# SARDH, Sarcosine dehydrogenase, mitochondrial in Homo sapiens

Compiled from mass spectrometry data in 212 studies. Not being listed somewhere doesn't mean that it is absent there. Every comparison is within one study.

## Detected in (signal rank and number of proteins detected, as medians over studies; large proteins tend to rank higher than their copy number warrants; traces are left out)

hepatocytes  no. 150 of 3500 (7 studies, 120 to 300)
pancreas  no. 170 of 2600 (5 studies, 150 to 1300)
liver spheroids  no. 200 of 3700 (2 studies, 190 to 210)
kidney tubulointerstitium  no. 320 of 6800 (1 study)
hepatocyte spheroids  no. 240 of 3200 (3 studies, 150 to 340)
primary hepatocytes  no. 340 of 4900 (3 studies, 330 to 370)
liver  no. 350 of 4700 (20 studies, middle half 250 to 480)
kidney cortex  no. 430 of 4600 (2 studies, 380 to 480)
metastatic pancreatic ductal adenocarcinoma tumor  no. 630 of 7000 (1 study)
kidney tubules  no. 540 of 5000 (1 study)
exocrine pancreas parenchyma  no. 410 of 2500 (1 study)
exocrine pancreas  no. 670 of 5800 (2 studies, 580 to 760)
Huh7 cells (Homo sapiens with MERS coronavirus)  no. 840 of 6900 (1 study)
pancreatic stroma  no. 510 of 2000 (1 study)
HepAD38 cells  no. 820 of 4400 (1 study)
kidney  no. 680 of 3000 (9 studies, middle half 520 to 890)
tubulointerstitium  no. 470 of 1300 (1 study)
adrenal gland  no. 1200 of 6300 (1 study)
midbrain organoids  no. 1200 of 6300 (1 study)
induced hepatocytes  no. 1200 of 5900 (1 study)
Huh7 cells (Homo sapiens with SARS coronavirus)  no. 1300 of 6500 (1 study)
skin tumor  no. 1300 of 6500 (1 study)
anterior lens capsule  no. 1300 of 5500 (1 study)
HepG2 cells  no. 1400 of 6400 (18 studies, middle half 1000 to 2000)
breast cell lines  no. 890 of 2300 (1 study)
Huh7 cells (Homo sapiens with Severe acute respiratory syndrome coronavirus 2)  no. 1600 of 7600 (1 study)
pancreatic tumor  no. 1800 of 8200 (2 studies, 1400 to 2200)
pancreatic islets  no. 1500 of 4700 (3 studies, 190 to 1500)
Huh-7 Lunet cells  no. 1100 of 2700 (1 study)
Huh7 cells  no. 2000 of 7900 (6 studies, 860 to 3200)
HepaRG cells  no. 1100 of 2400 (1 study)
myotubes  no. 1400 of 3700 (2 studies, 950 to 1800)
blastocyst  no. 2000 of 5800 (1 study)
monocyte-derived macrophages  no. 1800 of 4700 (2 studies, 1100 to 2600)
KG-1 cells  no. 2100 of 6000 (1 study)
iPSC-derived macrophages  no. 1800 of 3700 (1 study)
Hep3B2.1-7 cells  no. 2400 of 6600 (1 study)
embryonic stem cells  no. 3000 of 9000 (3 studies, 1900 to 5800)
choroid plexus organoids  no. 2500 of 6300 (1 study)
RH36 cells  no. 2100 of 4300 (1 study)
RPMI-8226 cells  no. 2500 of 6200 (2 studies, 1300 to 3700)
lentoid bodies  no. 3000 of 8700 (1 study)
AML blasts  no. 2500 of 5800 (2 studies, 1700 to 3200)
RD cells  no. 2300 of 5100 (1 study)
pancreatic neuroendocrine neoplasm  no. 2800 of 7000 (1 study)
acute myeloid leukemia cells  no. 2200 of 4300 (1 study)
embryoid bodies  no. 3300 of 9500 (1 study)
C3A cells  no. 2000 of 3400 (1 study)
KCNR cells  no. 3200 of 8700 (1 study)
diffuse intrinsic pontine glioma cells  no. 2000 of 3300 (1 study)
stem cell-derived cardiomyocyte aggregates  no. 2200 of 4000 (1 study)
pancreatic cancer cells  no. 2200 of 4000 (1 study)
iPSC-derived midbrain progenitor cells  no. 2900 of 6700 (1 study)
AML cells  no. 2700 of 5700 (2 studies, 1600 to 3900)
prefrontal cortex  no. 3400 of 8500 (1 study)
liver metastasis  no. 3100 of 7000 (1 study)
HSMM-C3 cells  no. 2400 of 4100 (1 study)
293T cells (Homo sapiens with Severe acute respiratory syndrome coronavirus 2)  no. 3300 of 7600 (1 study)
293T cells  no. 3300 of 7600 (1 study)
peripheral blood leukemia cells  no. 2900 of 5800 (1 study)
bone marrow plasma cells  no. 2800 of 4900 (2 studies, 1900 to 3600)
SNU-423 cells  no. 3300 of 6600 (1 study)
MAST109 cells  no. 3800 of 8700 (1 study)
mammary xenograft tumor (Homo sapiens with Mus musculus)  no. 3700 of 8100 (1 study)
CD34+ hematopoietic stem/progenitor cells  no. 3500 of 7000 (1 study)
KURAMOCHI cells  no. 3000 of 5100 (1 study)
synovial membrane  no. 3500 of 7000 (1 study)
temporal artery  no. 2700 of 4200 (1 study)
HLE-B3 cells  no. 2900 of 4600 (1 study)
mobilized peripheral blood CD34+ cells  no. 3900 of 8300 (1 study)
VL-17A cells  no. 3400 of 6100 (1 study)
SH-SY5Y cells  no. 4000 of 8600 (4 studies, 3000 to 5600)
bile duct  no. 3000 of 4600 (1 study)
iPSC-derived neurons  no. 4000 of 8100 (3 studies, 3800 to 4000)
temporal cortex  no. 3200 of 5300 (1 study)
Caco-2 cells  no. 3300 of 5200 (1 study)
induced neurons  no. 4000 of 7600 (3 studies, 3000 to 5800)
leukemic stem/progenitor cells  no. 4100 of 7800 (1 study)
iPSC-derived cardiomyocytes  no. 4900 of 11000 (1 study)
induced pluripotent stem cells  no. 4200 of 8000 (6 studies, 3500 to 5600)
retinal pigment epithelium  no. 4000 of 7100 (1 study)
iPSC-derived retinal pigment epithelium  no. 4200 of 7600 (1 study)
hESC-derived organoids  no. 4100 of 7200 (1 study)
MV4-11 cells  no. 4200 of 7400 (3 studies, 4000 to 5000)
thoracic aorta  no. 4000 of 6800 (1 study)
Mast97 cells  no. 4600 of 8700 (1 study)
BE(2)-C cells  no. 4300 of 7400 (1 study)
cultured cancer cells  no. 4600 of 8300 (1 study)
PSN1 cells  no. 4700 of 8900 (1 study)
LS174T cells  no. 3900 of 6000 (1 study)
MDA-MB-231 cells  no. 4900 of 9300 (5 studies, 3600 to 5800)
GAMG cells  no. 4100 of 6600 (1 study)
Jurkat cells  no. 4200 of 6900 (2 studies, 3900 to 4600)
white matter  no. 4400 of 6900 (1 study)
SK-N-BE(2) cells  no. 4600 of 7600 (1 study)
cerebral organoids  no. 4600 of 7500 (3 studies, 1600 to 5100)
iPSC-derived neural cells  no. 4900 of 8300 (1 study)
renal proximal tubular epithelial cells  no. 4300 of 6400 (1 study)
renal proximal tubular epithelial cells (Homo sapiens with BK polyomavirus)  no. 4300 of 6400 (1 study)
valve interstitial cells  no. 4800 of 7600 (1 study)
HEK293T cells  no. 4800 of 7600 (1 study)
iPSC-derived dopaminergic neurons  no. 5200 of 8800 (1 study)
iPSC-derived endothelial cells  no. 4600 of 6700 (1 study)
SW480 cells  no. 4800 of 7500 (2 studies, 4000 to 5700)
breast  no. 4800 of 7300 (1 study)
iPSC-derived neuronal cells  no. 4900 of 7600 (1 study)
NCI-H929 cells  no. 5200 of 8500 (1 study)
U2OS cells  no. 5700 of 9300 (2 studies, 4600 to 6700)
Merkel cell carcinoma xenograft tumor (Homo sapiens with Mus musculus)  no. 6200 of 11000 (1 study)
SEM cells  no. 5400 of 8100 (1 study)
CD4+ T cells  no. 5300 of 7700 (1 study)
LP-1 cells  no. 5500 of 8100 (1 study)
SK-MEL-28 cells  no. 6300 of 11000 (1 study)
lung  no. 6100 of 9800 (2 studies, 5900 to 6200)
HCT116 cells  no. 6400 of 11000 (1 study)
PC-3 cells  no. 6000 of 9000 (1 study)
HT-1080 cells  no. 5700 of 8200 (1 study)
IMR-90 cells  no. 5900 of 8500 (1 study)
MDA-MB-468 cells  no. 6800 of 11000 (1 study)
LS180 cells  no. 6900 of 11000 (1 study)
NCI-H660 cells  no. 6400 of 9500 (1 study)

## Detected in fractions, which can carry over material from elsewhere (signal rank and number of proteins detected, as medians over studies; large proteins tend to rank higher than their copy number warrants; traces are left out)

liver, low-speed pellet  no. 100 of 3600 (1 study)
cerebral cortex, sarkosyl-insoluble fraction  no. 79 of 1800 (1 study)
liver, RIPA-insoluble fraction  no. 140 of 1600 (1 study)
liver, mitochondria  no. 140 of 480 (1 study)
SH-SY5Y cells, mitochondria  no. 540 of 3000 (1 study)
liver, RIPA-soluble fraction  no. 470 of 2200 (1 study)
HepG2 cells, mitochondria  no. 420 of 1700 (1 study)
liver, microsomes  no. 710 of 3800 (1 study)
brain, sarkosyl-insoluble fraction  no. 620 of 2500 (1 study)
Huh7 cells, cytoplasm  no. 1500 of 5700 (1 study)
angular gyrus, sarkosyl-insoluble fraction  no. 2000 of 7500 (1 study)

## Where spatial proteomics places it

mitochondrion  U2OS cells
nucleus (UniProt gives mitochondrion)  NCI-H1975 cells

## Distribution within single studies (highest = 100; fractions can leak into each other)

HCC1569 cells 100, LCC2 cells 51, HCC1937 cells 46, SK-BR-3 cells 44, down to HCC1954 cells 34
hepatocytes 100, Kupffer cells 5, hepatic stellate cells 1
KG-1 cells 100, PLB-985 cells 9, MOLM-13 cells 5, MV4-11 cells 5, down to ME-1 cells 3
KARPAS-45 cells 100, Kasumi-10 cells 88, ALL-SIL cells 73, MOLT-13 cells 54, down to REH cells 15
HepG2 cells 100, Huh7 cells 95, Hep3B cells 30, HuH-6 cells 24, down to HLF cells 1
HepG2 cells 100, GAMG cells 5, U2OS cells 3, Jurkat cells 2, down to A549 cells 1
HepG2 cells 100, Huh7 cells 95, Hep3B cells 30, Huh-6 cells 24, down to HLF cells 1
fractions of neural stem cells: cytosol 100, whole 85, nucleus 36

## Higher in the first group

22Rv1 prostate cancer cells vs benign RWPE-1 cells, both in MEM, in human 22Rv1 prostate cancer cells vs human RWPE-1 benign prostate epithelial cells: quantified only in 22Rv1 (n=3)
STIL vs FOXJ1-negative epithelium, in laser-microdissected epithelial cells from human fallopian tube lesions and high-grade serous carcinoma: 1.6x (n=8)
p53 signature vs FOXJ1-negative epithelium, in laser-microdissected epithelial cells from human fallopian tube lesions and high-grade serous carcinoma: 2.1x (n=5)
gefitinib-resistant HCC827/GR vs parental HCC827, in human HCC827 lung adenocarcinoma cells: quantified only in GR resistant (n=3)
follistatin vs untreated, in human embryonic stem cell-derived skeletal muscle myotubes (GENEA016 line) differentiated in culture: 2.1x (n=3)
replicative senescent vs proliferative, both ATP-supplemented, in NP-40-insoluble fraction of human IMR90 lung fibroblasts: 1.7x (n=4)
replicative senescent vs proliferative, both ATP-supplemented, in NP-40-soluble fraction of human IMR90 lung fibroblasts: 1.6x (n=4)
replicative senescent vs proliferative, in total lysate of human IMR90 lung fibroblasts: 1.5x (n=4)
serum starvation (0.01% FBS, 1 day) vs complete medium, in proliferative early-passage human IMR90 lung fibroblasts: 1.8x (n=3)
replicative senescent vs proliferative cells, in human IMR90 lung fibroblasts: 1.5x (n=4)
day 1 vs day 0 of neuronal differentiation, in H9 human embryonic stem cells differentiating into induced neurons by NGN2 induction: 1.5x (n=2)
day 2 vs day 0 of neuronal differentiation, in H9 human embryonic stem cells differentiating into induced neurons by NGN2 induction: 2.1x (n=2)
day 4 vs day 0 of neuronal differentiation, in H9 human embryonic stem cells differentiating into induced neurons by NGN2 induction: 2.6x (n=2)
day 6 vs day 0 of neuronal differentiation, in H9 human embryonic stem cells differentiating into induced neurons by NGN2 induction: 2.3x (n=2); this study has 3 more such comparisons
day 7 of neuronal induction vs undifferentiated iPSCs, in human iPSC-derived cells carrying doxycycline-inducible NGN2, cultured feeder-free: 2.3x (n=3)
day 14 of neuronal induction vs undifferentiated iPSCs, in human iPSC-derived cells carrying doxycycline-inducible NGN2, cultured feeder-free: 2.4x (n=3)
iPSC 201B7 vs parental dermal fibroblasts, in human induced pluripotent stem cells 201B7 vs human dermal fibroblasts HDF1388 in culture: quantified only in iPSC (n=3)
day 13 of differentiation vs day 0 iPSCs, in human Ff-I01 iPSCs differentiated into hepatocyte-like cells in 2D culture: 2x (n=3)
day 17 of differentiation vs day 0 iPSCs, in human Ff-I01 iPSCs differentiated into hepatocyte-like cells in 2D culture: 9.3x (n=2)
day 21 of differentiation vs day 0 iPSCs, in human Ff-I01 iPSCs differentiated into hepatocyte-like cells in 2D culture: 5.6x (n=3)
differentiation day 1 (24 h) vs proliferating myoblasts (day -1), in immortalized human KM155C25 skeletal muscle satellite cells: 1.4x (n=3)
differentiation day 2 (48 h) vs proliferating myoblasts (day -1), in immortalized human KM155C25 skeletal muscle satellite cells: 1.8x (n=3)
differentiation day 3 (72 h) vs proliferating myoblasts (day -1), in immortalized human KM155C25 skeletal muscle satellite cells: 2.2x (n=3)
differentiation day 4 (96 h) vs proliferating myoblasts (day -1), in immortalized human KM155C25 skeletal muscle satellite cells: 2.3x (n=3)
hepatocellular carcinoma vs intrahepatic cholangiocarcinoma on normal liver, in fresh-frozen tumour tissue from patients with liver or bile duct cancers: 3.6x (n=6)
cisplatin-resistant vs cisplatin-sensitive, in human MDA-MB-231 triple-negative breast cancer cells: 1.8x (n=3)
cisplatin-resistant vs cisplatin-sensitive, in human MDA-MB-231 triple-negative breast cancer cells: 1.7x (n=3)
palbociclib (7 days) vs DMSO, in serum-containing medium, in human MDA-MB-231 breast cancer cells: 4.1x (n=2)
palbociclib (7 days) vs DMSO, serum-free medium for the last 24 h, in human MDA-MB-231 breast cancer cells: 3.1x (n=3)
radioresistant vs parental (radiosensitive), in human MDA-MB-231 triple-negative breast cancer cells: 1.9x (n=3)
talazoparib (50 nM, 48 h) vs DMSO, in human MEL202 uveal melanoma cells with SF3B1 R625G mutation: 1.3x (n=3)
PC3 prostate cancer cells vs benign RWPE-1 cells, both in MEM, in human PC3 prostate cancer cells vs human RWPE-1 benign prostate epithelial cells: quantified only in PC3 (n=3)
day 3 vs day 0 of neuronal induction, 2D culture, in human ReNcell neural stem cells differentiated into neurons: 1.8x (n=2)
day 8 vs day 0 of neuronal induction, 2D culture, in human ReNcell neural stem cells differentiated into neurons: 2.3x (n=2)
day 18 vs day 0 of neuronal induction, 2D culture, in human ReNcell neural stem cells differentiated into neurons: 3.1x (n=2)
day 3 vs day 0 of neuronal induction, 3D culture, in human ReNcell neural stem cells differentiated into neurons: 1.5x (n=2); this study has 2 more such comparisons
FT671 vs DMSO, undifferentiated, in human SH-SY5Y neuroblastoma cells: 2.1x (n=3)
differentiation for 10 days vs undifferentiated, wild type, in human SH-SY5Y neuroblastoma cells: 2.1x (n=3)

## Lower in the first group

triple-negative breast tumor vs matched adjacent non-tumor tissue, in surgically resected breast tissue from patients with triple-negative breast cancer: 2.3x (n=9)
embryoid body differentiation vs undifferentiated stem cells, in embryoid bodies differentiated from human HS980 embryonic stem cells vs human HS980 embryonic stem cells: 1.3x (n=3)
neoplastic parenchyma vs histologically healthy acinar parenchyma, in microdissected parenchymal regions of pancreas from pancreatic ductal adenocarcinoma patients: 4.6x (n=9)
CB093 (24 h) vs DMSO, in human HCT-116 colon cancer cells: 1.7x (n=4)
MLN4924 (2 µM, 24 h) vs DMSO, in human HEK293T cells: 1.7x (n=3)
HNF4A DNA-binding domain deletion vs wild type, at day 16, in immature hepatocytes (day 16 of differentiation) derived from human embryonic stem cells: quantified only in Day 16 WT (n=4)
SARS-CoV infection (48 h) vs mock, in human Huh7 hepatoma cells: 1.3x (n=3)
day 60 vs day 5 of maturation, cTnC D65A mutant, in human iPSC-derived cardiomyocytes: 6.3x (n=3)
day 4 of differentiation vs day 0 iPSCs, in human Ff-I01 iPSCs differentiated into hepatocyte-like cells in 2D culture: 2.2x (n=2)
day 7 of differentiation vs day 0 iPSCs, in human Ff-I01 iPSCs differentiated into hepatocyte-like cells in 2D culture: 1.7x (n=3)
day 9 of differentiation vs day 0 iPSCs, in human Ff-I01 iPSCs differentiated into hepatocyte-like cells in 2D culture: 1.4x (n=3)
chromophobe renal cell carcinoma tumour vs adjacent healthy kidney tissue, in adjacent non-tumour kidney tissue from patients with chromophobe renal cell carcinoma: quantified only in healthy kidney (n=10)
hepatocellular carcinoma tumor vs adjacent non-tumor tissue, in liver tissue from patients with hepatocellular carcinoma: 5.2x (n=124)
hepatocellular carcinoma tumor vs matched adjacent non-tumor tissue, in liver tissue of hepatocellular carcinoma patients: 16x (n=8)
lymphocyte-rich hepatocellular carcinoma vs adjacent normal tissue, in formalin-fixed paraffin-embedded liver tissue from patients with hepatocellular carcinoma: 2.3x (n=13)
hepatocellular carcinoma tumor vs adjacent non-tumorous liver, in immune cell-depleted cell pellets (tumor, hepatocyte and stromal cells) from liver tissue of patients with hepatocellular carcinoma: 2.2x (n=29)
severe alcohol-related hepatitis vs healthy liver, in RIPA-soluble protein fraction of human liver tissue: 3.7x (n=11)
severe alcohol-related hepatitis vs alcohol-related cirrhosis, in RIPA-soluble protein fraction of human liver tissue: 2.3x (n=12)
severe alcohol-related hepatitis vs healthy liver, in RIPA-insoluble protein fraction of human liver tissue: 2.3x (n=11)
hepatocellular carcinoma vs healthy liver, in liver biopsies from adults: 30x (n=3)
IGF1 supplementation vs none, day 9 of differentiation, in primary human myotubes differentiated in culture from skeletal muscle myoblasts in serum-free medium: 1.6x (n=4)
IGF1 supplementation vs none, day 10 of differentiation, in primary human myotubes differentiated in culture from skeletal muscle myoblasts in serum-free medium: 1.5x (n=4)
IFN-γ (48 h) vs no IFN-γ, both with negative control siRNA, in human NCI-H1944 lung adenocarcinoma cells: 2.2x (n=3)
acinar cell carcinoma vs normal, in formalin-fixed paraffin-embedded pancreas tissue from people: 310x (n=9)
pancreatoblastoma vs normal, in formalin-fixed paraffin-embedded pancreas tissue from people: 630x (n=9)
pancreatic ductal adenocarcinoma vs normal, in formalin-fixed paraffin-embedded pancreas tissue from people: 390x (n=9)
STAU1 knockdown vs control, in human RD embryonal rhabdomyosarcoma cells: 2.5x (n=3)
48 h after enzymatic dissociation vs undissociated monolayer, in human induced pluripotent stem cell-derived retinal pigment epithelium monolayers: 1.6x (n=3)
10 µM TBBPA vs DMSO (4 days), in in vitro differentiated human SGBS adipocytes: 2x (n=4)
10 µM TBBPS vs DMSO (4 days), in in vitro differentiated human SGBS adipocytes: 2.1x (n=4)
rosiglitazone vs DMSO (8 days), in in vitro differentiated human SGBS adipocytes: 2.3x (n=3)
10 µM TBBPA vs DMSO (8 days), in in vitro differentiated human SGBS adipocytes: 3.6x (n=4); this study has 3 more such comparisons

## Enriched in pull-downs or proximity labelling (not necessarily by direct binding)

anti-SSBP1 antibody vs control IgG, in antibody-guided proximity-labeling pull-downs from human HEK293T cells: quantified only in SSBP1 antibody (n=3)

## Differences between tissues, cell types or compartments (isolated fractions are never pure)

embryonic stem cells vs foreskin fibroblasts, in Homo sapiens: quantified only in hESCs (n=3)
hepatic stellate cells vs hepatocytes, in Homo sapiens: 270x lower (n=3)
HepG2 cells vs PH5CH hepatocytes, in Homo sapiens: 97x higher (n=3)
Huh-7 Lunet hepatoma cells vs HEK293 cells, in Homo sapiens: quantified only in Huh-7 Lunet (n=4)
nucleus vs cytosol, in human neural stem cells: 2.8x lower (n=4)
islets vs exocrine tissue, non-pregnant, in Homo sapiens: 3.1x lower (n=6)